Title: Col9a1 (Collagen alpha-1(IX) chain), Mus musculus

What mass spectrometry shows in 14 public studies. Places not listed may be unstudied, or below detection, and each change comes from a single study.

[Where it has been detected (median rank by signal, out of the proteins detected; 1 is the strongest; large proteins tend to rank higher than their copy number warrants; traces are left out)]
cochlea | no. 340 of 1500 (1 study)
forepaw | no. 530 of 3500 (1 study)
blood plasma | no. 560 of 2400 (1 study)
amniotic fluid | no. 340 of 530 (1 study)
blood myeloid cells | no. 1500 of 6000 (1 study)
B16-F10 cells | no. 2700 of 7400 (1 study)
embryo head | no. 2800 of 7400 (1 study)
femur | no. 2000 of 3700 (2 studies, 480 to 3600)
pelvis | no. 3400 of 6100 (1 study)
calvaria | no. 3100 of 4600 (1 study)
NIH-3T3 cells | no. 3400 of 5700 (1 study)
forearm bone | no. 3800 of 6400 (1 study)

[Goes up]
24 h urine collections from adult LRP2(fl/fl);apoE-Cre mice; proximal tubule megalin deletion vs Cre-negative control, before cardiac arrest and CPR: 15-fold (n=2)

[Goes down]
primary CD4+ T cells from mice transduced with an empty vector; CD3/CD28 activation for 48 h vs non-stimulated, empty vector: 1.8-fold (n=4)
decellularized extracellular matrix of colon from mice; DSS colitis day 80 vs healthy: 5-fold (n=5)
allograft tumors of mouse melanoma cells grown in C57BL/6 mice; Ndufs4 knockout vs non-targeting control: 3.3-fold (n=4)